S-(hydroxymethyl)glutathione dehydrogenase (ADH5), Macaca mulatta

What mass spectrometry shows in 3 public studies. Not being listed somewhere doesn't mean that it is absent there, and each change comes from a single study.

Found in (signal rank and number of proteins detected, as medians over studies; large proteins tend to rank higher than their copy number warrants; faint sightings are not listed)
  uterus; rank 220 of 4800 (1 study)
  fallopian tube; rank 270 of 6400 (1 study)
  ovary; rank 240 of 4400 (1 study)
  aortic arch; rank 260 of 4800 (1 study)
  liver; rank 260 of 4900 (1 study)
  pituitary gland; rank 340 of 7200 (1 study)
  kidney; rank 310 of 5900 (1 study)
  thyroid gland; rank 350 of 5000 (1 study)
  adrenal gland; rank 420 of 7100 (1 study)
  lung; rank 400 of 6200 (1 study)
  seminal plasma; rank 220 of 1600 (1 study)
  cecum; rank 460 of 6500 (1 study)
  spleen; rank 520 of 6400 (1 study)
  skeletal muscle; rank 290 of 2000 (1 study)
  femoral artery; rank 400 of 3500 (1 study)
  carotid artery; rank 460 of 4500 (1 study)
  hypothalamus; rank 540 of 6100 (1 study)
  pancreas; rank 500 of 5300 (1 study)
  stomach; rank 570 of 6600 (1 study)
  hippocampus; rank 550 of 5800 (1 study)
  duodenum; rank 580 of 5900 (1 study)
  heart; rank 460 of 3300 (1 study)
  skin of back; rank 610 of 5300 (1 study)
  ileocecum; rank 630 of 5300 (1 study)
  frontal pole; rank 710 of 6000 (1 study)
  facial skin; rank 540 of 3400 (1 study)
  supramarginal gyrus; rank 760 of 6200 (1 study)
  femoral vein; rank 680 of 3300 (1 study)
  thymus; rank 1000 of 6800 (1 study)
  superior temporal gyrus; rank 990 of 6000 (1 study)
  entorhinal cortex; rank 570 of 1300 (1 study)
  primary visual cortex; rank 590 of 1200 (1 study)
  dorsolateral prefrontal cortex; rank 570 of 1100 (1 study)